Paracoccidioides brasiliensis PADG_00692 (Elongation factor 1-alpha)

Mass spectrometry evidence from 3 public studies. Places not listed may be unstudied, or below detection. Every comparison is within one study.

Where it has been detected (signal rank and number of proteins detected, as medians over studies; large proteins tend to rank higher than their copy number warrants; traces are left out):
yeast cells — #5 of 1200 (1 study)
cultured cells — #10 of 1000 (2 studies, 1 to 20)

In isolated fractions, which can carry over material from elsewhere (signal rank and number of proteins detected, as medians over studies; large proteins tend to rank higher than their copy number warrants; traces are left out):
cultured cells, extracellular vesicles — #6 of 660 (1 study)